== Urine proteome in stage 5 chronic kidney disease compared with healthy adults (human) (1 to 207 of 622) ==

Urine from patients with stage 5 chronic kidney disease (kidney failure, filtration rate below 15 ml/min) was compared with urine from healthy adults. Equal amounts of urinary protein were digested and quantified by label-free LC-MS/MS.

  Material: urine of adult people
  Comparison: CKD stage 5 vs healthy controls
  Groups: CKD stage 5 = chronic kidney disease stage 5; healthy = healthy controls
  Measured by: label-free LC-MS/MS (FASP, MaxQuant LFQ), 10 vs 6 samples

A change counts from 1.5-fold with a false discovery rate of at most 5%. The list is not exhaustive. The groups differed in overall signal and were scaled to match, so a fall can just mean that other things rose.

Of 1313 proteins compared, 332 were higher and 290 lower in “CKD stage 5” than in “healthy”.

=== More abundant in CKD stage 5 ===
symbol	fold	same_direction_in
CFD	830×	10/10
FABP4	300×	9/9
MB	280×	9/9
F9	270×	10/10
CPB2	260×	10/10
APOC3	250×	10/10
FGG	220×	10/10
C5	200×	10/10
HABP2	140×	10/10
FABP6	120×	10/10
C9	110×	10/10
C3	100×	10/10
LBP	98×	10/10
HBD	94×	5/5
FGB	84×	10/10
APOA4	77×	10/10
DMKN	74×	10/10
CFH	71×	10/10
CFHR3	71×	10/10
C8A	69×	10/10
PARP1	64×	9/9
HRG	60×	10/10
SH3BGRL	60×	10/10
A2M	59×	10/10
KLKB1	59×	10/10
IGFBP6	58×	10/10
ITIH3	56×	10/10
C8G	53×	10/10
APOA2	48×	9/9
APOC2	48×	9/9
IGFBP1	47×	10/10
H2AC14/H2AC12/H2AJ/…	47×	5/5
MFAP5	44×	9/9
SERPINF1	44×	10/10
APOB	44×	9/10
IGLV2-11	43×	10/10
F13B	43×	10/10
GUCA2B	43×	9/9
MYH7	42×	7/7
APOA1	40×	10/10
COL5A1	38×	6/6
LTF	37×	10/10
MT2A/MT1G	37×	8/8
PROS1	36×	10/10
IGKC	35×	10/10
CA1	32×	10/10
ITIH2	31×	9/10
PON1	30×	10/10
FGF9	30×	5/5
MLEC	29×	8/8
SERPINB5	28×	2/2
PDZK1/PDZK1P1	28×	9/9
SERPINC1	28×	10/10
CFB	27×	10/10
HP	27×	10/10
PEBP4	25×	10/10
CENPF	25×	8/8
IGHV1-2	25×	10/10
MYOC	25×	10/10
IGFBP4	24×	9/9
F10	23×	10/10
LYZ	23×	10/10
SELENOP	22×	9/9
PAK4	22×	4/4
PRH1	21×	10/10
FETUB	20×	10/10
IGLV3-10	19×	10/10
F7	19×	10/10
GC	19×	10/10
IGHV4-39	19×	9/9
MKI67	18×	10/10
CHI3L1	18×	9/10
ANGPTL3	18×	9/9
TMSB4X	18×	9/10
C8B	18×	8/10
IGHG1	17×	9/9
SLC15A2	17×	5/5
OTOF	17×	10/10
IGHG3	16×	10/10
HPX	16×	10/10
RBP4	16×	10/10
CFHR2	16×	9/9
GSS	16×	3/3
IGLV1-51	15×	10/10
PRG4	15×	10/10
TF	15×	9/10
TGOLN2	15×	10/10
C6	14×	9/10
COL18A1	14×	10/10
KIF5B/KIF5C/KIF5A	14×	7/7
SERPIND1	14×	10/10
CYTL1	14×	8/8
VPS25	14×	8/8
SERPINA1	13×	10/10
GKN1	13×	8/8
ST13P4/ST13/ST13P5	13×	10/10

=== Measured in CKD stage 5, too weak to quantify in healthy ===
symbol	replicates_detected
IGLC7	9/10
IGHV4-59	10/10
APCS	10/10
SAA2-SAA4	8/10
GIP	8/10
FABP2	10/10
C2	10/10
EMILIN2	9/10
ECH1	9/10
CST1	10/10
EFNB2	10/10
CPA1	10/10
CELA2B/CELA2A	10/10
LAMA4	10/10
FZD6	8/10
CRHBP	8/10

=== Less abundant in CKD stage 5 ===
gene	fold	same_direction_in
EGF	370×	10/10
DNASE1	160×	8/8
SUSD2	160×	9/9
CEL	130×	8/8
KLK1	130×	10/10
AXL	91×	10/10
IL18BP	69×	7/7
MELTF	67×	8/8
CADM1	64×	7/7
CSPG4	43×	9/9
ACP2	40×	9/9
RTN4RL2	40×	7/7
PLAU	39×	8/8
HAVCR2	38×	10/10
CILP2	36×	7/7
CNTFR	36×	10/10
GGT1/GGT3P/GGT2P	34×	9/9
ICAM2	34×	10/10
PVR	33×	10/10
IST1	32×	9/9
FOLR1	31×	9/9
HRC	31×	9/9
ACY1	29×	6/6
GP6	28×	2/2
OSCAR	27×	5/5
VMO1	26×	8/8
FCGR3B	26×	9/9
PROM1	25×	8/8
GAA	25×	10/10
CDH2	25×	10/10
IL10RB	24×	3/3
CPM	23×	9/9
QPCT	23×	10/10
GPC3	22×	9/9
CHL1	22×	8/8
AMY1A	22×	10/10
PDCD6IP	22×	10/10
ANXA11	22×	8/8
CLEC14A	21×	9/9
BCAN	20×	3/3
NUTF2	20×	10/10
PGC	20×	8/8
NAGLU	20×	10/10
ARSA	20×	10/10
HYAL1	19×	8/8
CD320	19×	5/5
AMY2B	18×	9/9
ACAN	18×	8/8
CUTA	18×	4/4
FBP1	18×	8/8
CUBN	18×	10/10
PDGFRB	17×	4/4
MUC1	17×	10/10
GINM1	16×	2/2
GOLM1	16×	10/10
PRCP	16×	10/10
IL6ST	16×	9/9
MGAM	15×	10/10
CADM4	15×	9/9
NTM	15×	4/4
BTN2A1	15×	9/9
ROBO4	15×	10/10
MIEN1	15×	7/7
ACP3	15×	9/10
SGSH	15×	9/9
CPE	14×	10/10
LRP2	14×	10/10
CD84	14×	5/5
LAMP2	14×	10/10
NECTIN4	14×	10/10
MAN2B2	14×	10/10
PSAP	13×	9/9
TPI1	13×	9/10
SLC3A2	13×	9/9
NCAM1	13×	10/10
CETP	13×	10/10
TNFRSF14	13×	7/7
CHMP1B	13×	4/4
CDHR2	13×	9/9
THBD	13×	6/6
NEO1	13×	5/5
PROCR	13×	10/10
SCPEP1	12×	8/8
ICOSLG	12×	10/10
GPRC5C	12×	9/9
TGFBR1	12×	2/2
GSTA2	12×	8/8
CD9	12×	5/5
MME	12×	8/9
SCNN1G	12×	2/2
SIRPB1	12×	7/7
OLR1	11×	4/4
PODXL	11×	3/3
DPEP1	11×	5/5
AMY2A	11×	10/10

Among the largest increases are small plasma proteins that build up in blood when filtration fails or escape tubular reabsorption, such as complement factor D, adipocyte fatty acid-binding protein and myoglobin, together with complement and coagulation proteins. Kidney-derived proteins fall sharply, including pro-EGF, kallikrein-1, gamma-glutamyltransferase, folate receptor alpha and podocalyxin. The rise in hemoglobin delta may partly reflect blood in the urine, and control urines were measured in a separate run series from the patient urines.